Streptomyces coelicolor SCO6772, Tyrosine specific protein phosphatases domain-containing protein

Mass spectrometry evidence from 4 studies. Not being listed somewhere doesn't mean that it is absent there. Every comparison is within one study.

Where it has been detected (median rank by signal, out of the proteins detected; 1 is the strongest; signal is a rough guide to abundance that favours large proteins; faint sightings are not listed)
cultured cells [no. 960 of 1900 (4 studies, 580 to 1200)]

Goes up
65 h vs 33 h after inoculation (after vs before phosphate depletion), in mycelium of Streptomyces coelicolor M1152 from batch fermentations: 1.9× (n=3)
strain 9H1A vs wild type, in Streptomyces coelicolor colonies grown on SFM agar: 1.6× (n=3)